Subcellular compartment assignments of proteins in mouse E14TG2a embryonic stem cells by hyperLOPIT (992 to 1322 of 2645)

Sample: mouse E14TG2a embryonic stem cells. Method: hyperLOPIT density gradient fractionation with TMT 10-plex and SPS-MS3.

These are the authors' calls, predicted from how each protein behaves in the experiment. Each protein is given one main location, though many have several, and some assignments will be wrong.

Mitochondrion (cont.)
  Isobutyryl-CoA dehydrogenase, mitochondrial (Acad8) [Q9D7B6]
  Complex I assembly factor ACAD9, mitochondrial (Acad9) [Q8JZN5]
  Long-chain specific acyl-CoA dehydrogenase, mitochondrial (Acadl) [P51174]
  Medium-chain specific acyl-CoA dehydrogenase, mitochondrial (Acadm) [P45952]
  Short-chain specific acyl-CoA dehydrogenase, mitochondrial (Acads) [Q07417]
  Short/branched chain specific acyl-CoA dehydrogenase, mitochondrial (Acadsb) [Q9DBL1]
  Very long-chain specific acyl-CoA dehydrogenase, mitochondrial (Acadvl) [P50544]
  Acetyl-CoA acetyltransferase, mitochondrial (Acat1) [Q8QZT1]
  Aconitate hydratase, mitochondrial (Aco2) [Q99KI0]
  Acyl-coenzyme A thioesterase 13 (Acot13) [Q9CQR4]
  Acyl-coenzyme A thioesterase 9, mitochondrial (Acot9) [Q9R0X4]
  Lysophosphatidic acid phosphatase type 6 (Acp6) [Q8BP40]
  Medium-chain acyl-CoA ligase ACSF2, mitochondrial (Acsf2) [Q8VCW8]
  Acetyl-coenzyme A synthetase 2-like, mitochondrial (Acss1) [Q99NB1]
  AarF domain-containing protein kinase 1 (Adck1) [Q9D0L4]
  Mitochondrial inner membrane m-AAA protease component AFG3L1 (Afg3l1) [Q920A7]
  Mitochondrial inner membrane m-AAA protease component AFG3L2 (Afg3l2) [Q8JZQ2]
  Acylglycerol kinase, mitochondrial (Agk) [Q9ESW4]
  Apoptosis-inducing factor 1, mitochondrial (Aifm1) [Q9Z0X1]
  Adenylate kinase 2, mitochondrial (Ak2) [Q9WTP6]
  GTP:AMP phosphotransferase AK3, mitochondrial (Ak3) [Q9WTP7]
  Adenylate kinase 4, mitochondrial (Ak4) [Q9WUR9]
  A-kinase anchor protein 1, mitochondrial (Akap1) [O08715]
  Aldehyde dehydrogenase X, mitochondrial (Aldh1b1) [Q9CZS1]
  Aldehyde dehydrogenase, mitochondrial (Aldh2) [P47738]
  Delta-1-pyrroline-5-carboxylate dehydrogenase, mitochondrial (Aldh4a1) [Q8CHT0]
  Succinate-semialdehyde dehydrogenase, mitochondrial (Aldh5a1) [Q8BWF0]
  Methylmalonate-semialdehyde/malonate-semialdehyde dehydrogenase [acylating], mitochondrial (Aldh6a1) [Q9EQ20]
  Alpha-aminoadipic semialdehyde dehydrogenase (Aldh7a1) [Q9DBF1]
  2-aminomuconic semialdehyde dehydrogenase (Aldh8a1) [Q8BH00] — UniProt's location: cytoplasm
  Aminomethyltransferase, mitochondrial (Amt) [Q8CFA2]
  MICOS complex subunit Mic26 (Apoo) [Q9DCZ4]
  MICOS complex subunit Mic27 (Apool) [Q78IK4]
  Armadillo repeat-containing protein 1 (Armc1) [Q9D7A8]
  Armadillo repeat-containing protein 10 (Armc10) [Q9D0L7]
  Armadillo repeat-containing X-linked protein 2 (Armcx2) [Q6A058]
  Outer mitochondrial transmembrane helix translocase (Atad1) [Q9D5T0]
  ATPase family AAA domain-containing protein 3A (Atad3a) [Q925I1]
  ATP synthase F(1) complex subunit alpha, mitochondrial (Atp5f1a) [Q03265]
  ATP synthase F(1) complex catalytic subunit beta, mitochondrial (Atp5f1b) [P56480]
  ATP synthase F(1) complex subunit gamma, mitochondrial (Atp5f1c) [Q91VR2]
  ATP synthase F(1) complex subunit delta, mitochondrial (Atp5f1d) [Q9D3D9]
  ATP synthase F(1) complex subunit epsilon, mitochondrial (Atp5f1e) [P56382]
  ATPase inhibitor, mitochondrial (Atp5if1) [O35143]
  ATP synthase F(0) complex subunit e, mitochondrial (Atp5me) [Q06185]
  ATP synthase F(0) complex subunit f, mitochondrial (Atp5mf) [P56135]
  ATP synthase F(0) complex subunit g, mitochondrial (Atp5mg) [Q9CPQ8]
  ATP synthase F(0) complex subunit k, mitochondrial (Atp5mk) [Q78IK2]
  ATP synthase peripheral stalk subunit b, mitochondrial (Atp5pb) [Q9CQQ7]
  ATP synthase peripheral stalk subunit d, mitochondrial (Atp5pd) [Q9DCX2]
  ATP synthase peripheral stalk subunit F6, mitochondrial (Atp5pf) [P97450]
  ATP synthase peripheral stalk subunit OSCP, mitochondrial (Atp5po) [Q9DB20]
  ATP synthase mitochondrial F1 complex assembly factor 1 (Atpaf1) [Q811I0]
  ATP synthase mitochondrial F1 complex assembly factor 2 (Atpaf2) [Q91YY4]
  Methylglutaconyl-CoA hydratase, mitochondrial (Auh) [Q9JLZ3]
  Bcl-2 homologous antagonist/killer (Bak1) [O08734]
  Branched-chain-amino-acid aminotransferase, mitochondrial (Bcat2) [O35855]
  2-oxoisovalerate dehydrogenase subunit alpha, mitochondrial (Bckdha) [P50136]
  2-oxoisovalerate dehydrogenase subunit beta, mitochondrial (Bckdhb) [Q6P3A8]
  Branched-chain alpha-ketoacid dehydrogenase kinase (Bckdk) [O55028]
  Bcl-2-like protein 13 (Bcl2l13) [P59017]
  D-beta-hydroxybutyrate dehydrogenase, mitochondrial (Bdh1) [Q80XN0]
  BolA-like protein 3 (Bola3) [Q8CEI1]
  Serine hydrolase BPHL (Bphl) [Q8R164]
  Complement component 1 Q subcomponent-binding protein, mitochondrial (C1qbp) [O35658]
  Probable cysteine--tRNA ligase, mitochondrial (Cars2) [Q8BYM8]
  3-oxoacyl-[acyl-carrier-protein] reductase (Cbr4) [Q91VT4]
  Coiled-coil domain-containing protein 127 (Ccdc127) [Q3TC33]
  Mitochondrial potassium channel (Ccdc51) [Q3URS9]
  Coiled-coil domain-containing protein 90B, mitochondrial (Ccdc90b) [Q8C3X2]
  Centrosomal protein of 57 kDa (Cep57) [Q8CEE0] — UniProt's location: nucleus and cytoplasm
  Small ribosomal subunit protein mS37 (Chchd1) [Q9CQA6]
  Coiled-coil-helix-coiled-coil-helix domain-containing protein 2 (Chchd2) [Q9D1L0]
  MICOS complex subunit Mic19 (Chchd3) [Q9CRB9]
  Mitochondrial intermembrane space import and assembly protein 40 (Chchd4) [Q8VEA4]
  Coiled-coil-helix-coiled-coil-helix domain-containing protein 5 (Chchd5) [Q9CQP3]
  MICOS complex subunit Mic25 (Chchd6) [Q91VN4]
  CDGSH iron-sulfur domain-containing protein 1 (Cisd1) [Q91WS0]
  Creatine kinase U-type, mitochondrial (Ckmt1) [P30275]
  Mitochondrial disaggregase (Clpb) [Q60649]
  ATP-dependent Clp protease proteolytic subunit, mitochondrial (Clpp) [O88696]
  ATP-dependent clpX-like chaperone, mitochondrial (Clpx) [Q9JHS4]
  Citramalyl-CoA lyase, mitochondrial (Clybl) [Q8R4N0]
  COX assembly mitochondrial protein 2 homolog (Cmc2) [Q8K199]
  Cytochrome c oxidase assembly factor 3 homolog, mitochondrial (Coa3) [Q9D2R6]
  Cytochrome c oxidase assembly factor 5 (Coa5) [Q99M07]
  Cytochrome c oxidase assembly factor 6 homolog (Coa6) [Q8BGD8]
  Cytochrome c oxidase assembly factor 7 (Coa7) [Q921H9]
  Catechol O-methyltransferase domain-containing protein 1 (Comtd1) [Q8BIG7] — UniProt's location: membrane
  Ubiquinone biosynthesis O-methyltransferase, mitochondrial (Coq3) [Q8BMS4]
  Ubiquinone biosynthesis protein COQ4 homolog, mitochondrial (Coq4) [Q8BGB8]
  2-methoxy-6-polyprenyl-1,4-benzoquinol methylase, mitochondrial (Coq5) [Q9CXI0]
  NADPH-dependent 3-demethoxyubiquinone 3-hydroxylase, mitochondrial (Coq7) [P97478]
  Atypical kinase COQ8A, mitochondrial (Coq8a) [Q60936]
  Ubiquinone biosynthesis protein COQ9, mitochondrial (Coq9) [Q8K1Z0]
  Cytochrome c oxidase assembly protein COX11, mitochondrial (Cox11) [Q6P8I6]
  Cytochrome c oxidase assembly protein COX14 (Cox14) [Q8BH51]
  Heme A synthase COX15 (Cox15) [Q8BJ03]
  Cytochrome c oxidase copper chaperone (Cox17) [P56394]
  Cytochrome c oxidase assembly protein COX20, mitochondrial (Cox20) [Q9D7J4]
  Cytochrome c oxidase subunit 4 isoform 1, mitochondrial (Cox4i1) [P19783]
  Cytochrome c oxidase subunit 5A, mitochondrial (Cox5a) [P12787]
  Cytochrome c oxidase subunit 5B, mitochondrial (Cox5b) [P19536]
  Cytochrome c oxidase subunit 6B1 (Cox6b1) [P56391]
  Cytochrome c oxidase subunit 6C (Cox6c) [Q9CPQ1]
  Cytochrome c oxidase subunit 7A2, mitochondrial (Cox7a2) [P48771]
  Cytochrome c oxidase subunit 7A2-like, mitochondrial (Cox7a2l) [Q61387]
  Cytochrome c oxidase subunit 7C, mitochondrial (Cox7c) [P17665]
  Oxygen-dependent coproporphyrinogen-III oxidase, mitochondrial (Cpox) [P36552]
  Carnitine O-palmitoyltransferase 1, liver isoform (Cpt1a) [P97742]
  Carnitine O-palmitoyltransferase 2, mitochondrial (Cpt2) [P52825]
  Citrate synthase, mitochondrial (Cs) [Q9CZU6]
  NADH-cytochrome b5 reductase 1 (Cyb5r1) [Q9DB73] — UniProt's location: membrane
  Cytochrome c1, heme protein, mitochondrial (Cyc1) [Q9D0M3]
  Cytochrome c, somatic (Cycs) [P62897]
  D-2-hydroxyglutarate dehydrogenase, mitochondrial (D2hgdh) [Q8CIM3]
  Small ribosomal subunit protein mS29 (Dap3) [Q9ER88]
  Aspartate--tRNA ligase, mitochondrial (Dars2) [Q8BIP0]
  Lipoamide acyltransferase component of branched-chain alpha-keto acid dehydrogenase complex, mitochondrial (Dbt) [P53395]
  Probable ATP-dependent RNA helicase DDX28 (Ddx28) [Q9CWT6]
  2,4-dienoyl-CoA reductase [(3E)-enoyl-CoA-producing], mitochondrial (Decr1) [Q9CQ62]
  Dihydroorotate dehydrogenase (quinone), mitochondrial (Dhodh) [O35435]
  Dehydrogenase/reductase SDR family member 4 (Dhrs4) [Q99LB2] — UniProt's location: peroxisome
  ATP-dependent RNA helicase DHX30 (Dhx30) [Q99PU8]
  Diablo IAP-binding mitochondrial protein (Diablo) [Q9JIQ3]
  GTP-binding protein Di-Ras2 (Diras2) [Q5PR73] — UniProt's location: cell membrane
  Dihydrolipoyllysine-residue acetyltransferase component of pyruvate dehydrogenase complex, mitochondrial (Dlat) [Q8BMF4]
  Dihydrolipoyl dehydrogenase, mitochondrial (Dld) [O08749]
  Dihydrolipoyllysine-residue succinyltransferase component of 2-oxoglutarate dehydrogenase complex, mitochondrial (Dlst) [Q9D2G2]
  DnaJ homolog subfamily A member 3, mitochondrial (Dnaja3) [Q99M87]
  DnaJ homolog subfamily C member 11 (Dnajc11) [Q5U458]
  DnaJ homolog subfamily C member 15 (Dnajc15) [Q78YY6]
  Mitochondrial import inner membrane translocase subunit TIM14 (Dnajc19) [Q9CQV7]
  Nondiscriminating glutamyl-tRNA synthetase EARS2, mitochondrial (Ears2) [Q9CXJ1]
  Delta(3,5)-Delta(2,4)-dienoyl-CoA isomerase, mitochondrial (Ech1) [O35459]
  Enoyl-CoA hydratase domain-containing protein 2, mitochondrial (Echdc2) [Q3TLP5]
  Enoyl-CoA hydratase, mitochondrial (Echs1) [Q8BH95]
  Enoyl-CoA delta isomerase 1, mitochondrial (Eci1) [P42125]
  Enoyl-CoA delta isomerase 2 (Eci2) [Q9WUR2]
  Evolutionarily conserved signaling intermediate in Toll pathway, mitochondrial (Ecsit) [Q9QZH6]
  Zinc phosphodiesterase ELAC protein 2 (Elac2) [Q80Y81]
  Endonuclease G, mitochondrial (Endog) [O08600]
  GTPase Era, mitochondrial (Eral1) [Q9CZU4]
  Electron transfer flavoprotein subunit alpha, mitochondrial (Etfa) [Q99LC5]
  Electron transfer flavoprotein subunit beta (Etfb) [Q9DCW4]
  Electron transfer flavoprotein-ubiquinone oxidoreductase, mitochondrial (Etfdh) [Q921G7]
  Persulfide dioxygenase ETHE1, mitochondrial (Ethe1) [Q9DCM0]
  Nuclease EXOG, mitochondrial (Exog) [Q8C163]
  Oxaloacetate tautomerase FAHD1, mitochondrial (Fahd1) [Q8R0F8]
  Protein FAM136A (Fam136a) [Q9CR98]
  Protein FAM162A (Fam162a) [Q9D6U8]
  Protein FAM210A (Fam210a) [Q8BGY7]
  Phenylalanine--tRNA ligase, mitochondrial (Fars2) [Q99M01]
  FAST kinase domain-containing protein 2, mitochondrial (Fastkd2) [Q922E6]
  FAST kinase domain-containing protein 5, mitochondrial (Fastkd5) [Q7TMV3]
  Ferredoxin-2, mitochondrial (Fdx2) [Q9CPW2]
  NADPH:adrenodoxin oxidoreductase, mitochondrial (Fdxr) [Q61578]
  Ferrochelatase, mitochondrial (Fech) [P22315]
  Fumarate hydratase, mitochondrial (Fh) [P97807]
  FAD-dependent oxidoreductase domain-containing protein 1 (Foxred1) [Q3TQB2]
  FUN14 domain-containing protein 2 (Fundc2) [Q9D6K8]
  Frataxin, mitochondrial (Fxn) [O35943]
  Large ribosomal subunit protein mL64 (Gadd45gip1) [Q9CR59]
  Glutamyl-tRNA(Gln) amidotransferase subunit B, mitochondrial (Gatb) [Q99JT1]
  Glutamyl-tRNA(Gln) amidotransferase subunit C, mitochondrial (Gatc) [Q8CBY0]
  Glutamine amidotransferase-like class 1 domain-containing protein 3, mitochondrial (Gatd3) [Q9D172]
  2-amino-3-ketobutyrate coenzyme A ligase, mitochondrial (Gcat) [O88986]
  Glutaryl-CoA dehydrogenase, mitochondrial (Gcdh) [Q60759]
  Glycine cleavage system H protein, mitochondrial (Gcsh) [Q91WK5]
  FAD-linked sulfhydryl oxidase ALR (Gfer) [P56213]
  Elongation factor G, mitochondrial (Gfm1) [Q8K0D5]
  Ribosome-releasing factor 2, mitochondrial (Gfm2) [Q8R2Q4]
  Glycerol kinase (Gk) [Q64516]
  Glycine dehydrogenase (decarboxylating), mitochondrial (Gldc) [Q91W43]
  Glutaredoxin-related protein 5, mitochondrial (Glrx5) [Q80Y14]
  Glutaminase liver isoform, mitochondrial (Gls2) [Q571F8]
  Glutamate dehydrogenase 1, mitochondrial (Glud1) [P26443]
  Aspartate aminotransferase, mitochondrial (Got2) [P05202]
  Glycerol-3-phosphate acyltransferase 1, mitochondrial (Gpam) [Q61586]
  Glycerol-3-phosphate dehydrogenase, mitochondrial (Gpd2) [Q64521]
  Alanine aminotransferase 2 (Gpt2) [Q8BGT5]
  GrpE protein homolog 1, mitochondrial (Grpel1) [Q99LP6]
  GrpE protein homolog 2, mitochondrial (Grpel2) [O88396]
  G-rich sequence factor 1 (Grsf1) [Q8C5Q4]
  Eukaryotic peptide chain release factor GTP-binding subunit ERF3B (Gspt2) [Q149F3] — UniProt's location: cytoplasm
  Glutathione S-transferase kappa 1 (Gstk1) [Q9DCM2]
  GTP-binding protein 10 (Gtpbp10) [Q8K013] — UniProt's location: nucleus and nucleolus
  5-taurinomethyluridine-[tRNA] synthase subunit GTPB3, mitochondrial (Gtpbp3) [Q923K4]
  Putative GTP-binding protein 6 (Gtpbp6) [Q3U6U5]
  Translation factor Guf1, mitochondrial (Guf1) [Q8C3X4]
  Hydroxyacyl-coenzyme A dehydrogenase, mitochondrial (Hadh) [Q61425]
  Trifunctional enzyme subunit alpha, mitochondrial (Hadha) [Q8BMS1]
  Trifunctional enzyme subunit beta, mitochondrial (Hadhb) [Q99JY0]
  Histidine--tRNA ligase, mitochondrial (Hars2) [Q99KK9]
  HCLS1-associated protein X-1 (Hax1) [O35387]
  Holocytochrome c-type synthase (Hccs) [P53702]
  Haloacid dehalogenase-like hydrolase domain-containing 5 (Hdhd5) [Q91WM2]
  3-hydroxyisobutyrate dehydrogenase, mitochondrial (Hibadh) [Q99L13]
  3-hydroxyisobutyryl-CoA hydrolase, mitochondrial (Hibch) [Q8QZS1]
  Adenosine 5'-monophosphoramidase HINT2 (Hint2) [Q9D0S9]
  Hydroxymethylglutaryl-CoA lyase, mitochondrial (Hmgcl) [P38060]
  4-hydroxyphenylpyruvate dioxygenase-like protein (Hpdl) [Q8K248]
  Iron-sulfur cluster co-chaperone protein HscB (Hscb) [Q8K3A0]
  3-hydroxyacyl-CoA dehydrogenase type-2 (Hsd17b10) [O08756]
  (3R)-3-hydroxyacyl-CoA dehydrogenase (Hsd17b8) [P50171]
  Inactive hydroxysteroid dehydrogenase-like protein 1 (Hsdl1) [Q8BTX9]
  Stress-70 protein, mitochondrial (Hspa9) [P38647]
  60 kDa heat shock protein, mitochondrial (Hspd1) [P63038]
  10 kDa heat shock protein, mitochondrial (Hspe1) [Q64433]
  Serine protease HTRA2, mitochondrial (Htra2) [Q9JIY5]
  Isoleucine--tRNA ligase, mitochondrial (Iars2) [Q8BIJ6]
  Isocitrate dehydrogenase [NADP], mitochondrial (Idh2) [P54071]
  Isocitrate dehydrogenase [NAD] subunit alpha, mitochondrial (Idh3a) [Q9D6R2]
  Isocitrate dehydrogenase [NAD] subunit gamma 1, mitochondrial (Idh3g) [P70404]
  Iron-sulfur cluster assembly 1 homolog, mitochondrial (Isca1) [Q9D924]
  Iron-sulfur cluster assembly 2 homolog, mitochondrial (Isca2) [Q9DCB8]
  Iron-sulfur cluster assembly enzyme ISCU (Iscu) [Q9D7P6]
  Isochorismatase domain-containing protein 2A (Isoc2a) [P85094] — UniProt's location: cytoplasm and nucleus
  Isovaleryl-CoA dehydrogenase, mitochondrial (Ivd) [Q9JHI5]
  Alpha-ketoglutarate dehydrogenase component 4 (Kgd4) [Q9CQX8]
  Kynurenine--oxoglutarate transaminase 3 (Kyat3) [Q71RI9]
  L-2-hydroxyglutarate dehydrogenase, mitochondrial (L2hgdh) [Q91YP0]
  Serine beta-lactamase-like protein LACTB, mitochondrial (Lactb) [Q9EP89]
  Cytosol aminopeptidase (Lap3) [Q9CPY7] — UniProt's location: cytoplasm
  Probable leucine--tRNA ligase, mitochondrial (Lars2) [Q8VDC0]
  Mitochondrial proton/calcium exchanger protein (Letm1) [Q9Z2I0]
  Lipoyl synthase, mitochondrial (Lias) [Q99M04]
  Lipoyl amidotransferase LIPT1, mitochondrial (Lipt1) [Q8VCM4]
  Octanoyl-[acyl-carrier-protein]:protein N-octanoyltransferase LIPT2, mitochondrial (Lipt2) [Q9D009]
  Lon protease homolog, mitochondrial (Lonp1) [Q8CGK3]
  Leucine-rich PPR motif-containing protein, mitochondrial (Lrpprc) [Q6PB66]
  LYR motif-containing protein 4 (Lyrm4) [Q8K215]
  ADP-ribose glycohydrolase MACROD1 (Macrod1) [Q922B1] — UniProt's location: nucleus
  m-AAA protease-interacting protein 1, mitochondrial (Maip1) [Q8BHE8]
  Mitochondrial assembly of ribosomal large subunit protein 1 (Malsu1) [Q9CWV0]
  Amine oxidase [flavin-containing] A (Maoa) [Q64133]
  E3 ubiquitin-protein ligase MARCHF5 (Marchf5) [Q3KNM2]
  Methionine--tRNA ligase, mitochondrial (Mars2) [Q499X9]
  Mitochondrial antiviral-signaling protein (Mavs) [Q8VCF0]
  Malonyl-CoA-acyl carrier protein transacylase, mitochondrial (Mcat) [Q8R3F5]
  Methylcrotonoyl-CoA carboxylase subunit alpha, mitochondrial (Mccc1) [Q99MR8]
  Methylcrotonoyl-CoA carboxylase beta chain, mitochondrial (Mccc2) [Q3ULD5]
  Calcium uniporter protein, mitochondrial (Mcu) [Q3UMR5]
  Malate dehydrogenase, mitochondrial (Mdh2) [P08249]
  NAD-dependent malic enzyme, mitochondrial (Me2) [Q99KE1]
  Enoyl-[acyl-carrier-protein] reductase, mitochondrial (Mecr) [Q9DCS3]
  Ribosome assembly protein METTL17, mitochondrial (Mettl17) [Q3U2U7]
  Mitofusin-1 (Mfn1) [Q811U4]
  Mitochondrial genome maintenance exonuclease 1 (Mgme1) [Q9CXC3]
  Glutathione S-transferase 3, mitochondrial (Mgst3) [Q9CPU4]
  MICOS complex subunit MIC13 (Micos13) [Q8R404]
  Mitoguardin 1 (Miga1) [Q4QQM5]
  Protein MIX23 (Mix23) [Q8R3Q6]
  Methylmalonyl-CoA mutase, mitochondrial (Mmut) [P16332]
  Molybdenum cofactor biosynthesis protein 1 (Mocs1) [Q5RKZ7]
  Mitochondrial pyruvate carrier 1 (Mpc1) [P63030]
  3-mercaptopyruvate sulfurtransferase (Mpst) [Q99J99]
  Mitochondrial inner membrane protein Mpv17 (Mpv17) [P19258]
  rRNA methyltransferase 3, mitochondrial (Mrm3) [Q5ND52]
  Large ribosomal subunit protein uL1m (Mrpl1) [Q99N96]
  Large ribosomal subunit protein uL10m (Mrpl10) [Q3TBW2]
  Large ribosomal subunit protein uL11m (Mrpl11) [Q9CQF0]
  Large ribosomal subunit protein bL12m (Mrpl12) [Q9DB15]
  Large ribosomal subunit protein uL13m (Mrpl13) [Q9D1P0]
  Large ribosomal subunit protein uL14m (Mrpl14) [Q9D1I6]
  Large ribosomal subunit protein uL15m (Mrpl15) [Q9CPR5]
  Large ribosomal subunit protein uL16m (Mrpl16) [Q99N93]
  Large ribosomal subunit protein bL17m (Mrpl17) [Q9D8P4]
  Large ribosomal subunit protein uL18m (Mrpl18) [Q9CQL5]
  Large ribosomal subunit protein bL19m (Mrpl19) [Q9D338]
  Large ribosomal subunit protein uL2m (Mrpl2) [Q9D773]
  Large ribosomal subunit protein bL20m (Mrpl20) [Q9CQL4]
  Large ribosomal subunit protein bL21m (Mrpl21) [Q9D1N9]
  Large ribosomal subunit protein uL22m (Mrpl22) [Q8BU88]
  Large ribosomal subunit protein uL23m (Mrpl23) [O35972]
  Large ribosomal subunit protein uL24m (Mrpl24) [Q9CQ06]
  Large ribosomal subunit protein bL27m (Mrpl27) [Q99N92]
  Large ribosomal subunit protein bL28m (Mrpl28) [Q9D1B9]
  Large ribosomal subunit protein uL3m (Mrpl3) [Q99N95]
  Large ribosomal subunit protein uL30m (Mrpl30) [Q9D7N6]
  Large ribosomal subunit protein bL32m (Mrpl32) [Q9DCI9]
  Large ribosomal subunit protein bL33m (Mrpl33) [Q9CQP0]
  Large ribosomal subunit protein bL34m (Mrpl34) [Q99N91]
  Large ribosomal subunit protein bL35m (Mrpl35) [Q9CQL6]
  Large ribosomal subunit protein mL37 (Mrpl37) [Q921S7]
  Large ribosomal subunit protein mL38 (Mrpl38) [Q8K2M0]
  Large ribosomal subunit protein mL39 (Mrpl39) [Q9JKF7]
  Large ribosomal subunit protein uL4m (Mrpl4) [Q9DCU6]
  Large ribosomal subunit protein mL40 (Mrpl40) [Q9Z2Q5]
  Large ribosomal subunit protein mL41 (Mrpl41) [Q9CQN7]
  Large ribosomal subunit protein mL43 (Mrpl43) [Q99N89]
  Large ribosomal subunit protein mL44 (Mrpl44) [Q9CY73]
  Large ribosomal subunit protein mL45 (Mrpl45) [Q9D0Q7]
  Large ribosomal subunit protein mL46 (Mrpl46) [Q9EQI8]
  Large ribosomal subunit protein uL29m (Mrpl47) [Q8K2Y7]
  Large ribosomal subunit protein mL48 (Mrpl48) [Q8JZS9]
  Large ribosomal subunit protein mL49 (Mrpl49) [Q9CQ40]
  Large ribosomal subunit protein mL50 (Mrpl50) [Q8VDT9]
  Large ribosomal subunit protein mL51 (Mrpl51) [Q9CPY1]
  Large ribosomal subunit protein mL52 (Mrpl52) [Q9D0Y8]
  Large ribosomal subunit protein mL53 (Mrpl53) [Q9D1H8]
  Large ribosomal subunit protein mL54 (Mrpl54) [Q9CPW3]
  Large ribosomal subunit protein mL55 (Mrpl55) [Q9CZ83]
  Large ribosomal subunit protein mL63 (Mrpl57) [Q9CQF8]
  Large ribosomal subunit protein mL62 (Mrpl58) [Q8R035]
  Large ribosomal subunit protein bL9m (Mrpl9) [Q99N94]
  Small ribosomal subunit protein uS10m (Mrps10) [Q80ZK0]
  Small ribosomal subunit protein uS11m (Mrps11) [Q9DCA2]
  Small ribosomal subunit protein uS14m (Mrps14) [Q9CR88]
  Small ribosomal subunit protein uS15m (Mrps15) [Q9DC71]
  Small ribosomal subunit protein bS16m (Mrps16) [Q9CPX7]
  Small ribosomal subunit protein uS17m (Mrps17) [Q9CQE3]
  Large ribosomal subunit protein mL66 (Mrps18a) [Q99N85]
  Small ribosomal subunit protein mS40 (Mrps18b) [Q99N84]
  Small ribosomal subunit protein uS2m (Mrps2) [Q924T2]
  Small ribosomal subunit protein bS21m (Mrps21) [P58059]
  Small ribosomal subunit protein mS22 (Mrps22) [Q9CXW2]
  Small ribosomal subunit protein mS23 (Mrps23) [Q8VE22]
  Small ribosomal subunit protein uS3m (Mrps24) [Q9CQV5]
  Small ribosomal subunit protein mS25 (Mrps25) [Q9D125]
  Small ribosomal subunit protein mS26 (Mrps26) [Q80ZS3]
  Small ribosomal subunit protein mS27 (Mrps27) [Q8BK72]
  Small ribosomal subunit protein bS1m (Mrps28) [Q9CY16]
  Large ribosomal subunit protein mL65 (Mrps30) [Q9D0G0]
  Small ribosomal subunit protein mS31 (Mrps31) [Q61733]
  Small ribosomal subunit protein mS33 (Mrps33) [Q9D2R8]
  Small ribosomal subunit protein mS35 (Mrps35) [Q8BJZ4]
  Small ribosomal subunit protein uS5m (Mrps5) [Q99N87]
  Small ribosomal subunit protein bS6m (Mrps6) [P58064]
  Small ribosomal subunit protein uS7m (Mrps7) [Q80X85]
  Small ribosomal subunit protein uS9m (Mrps9) [Q9D7N3]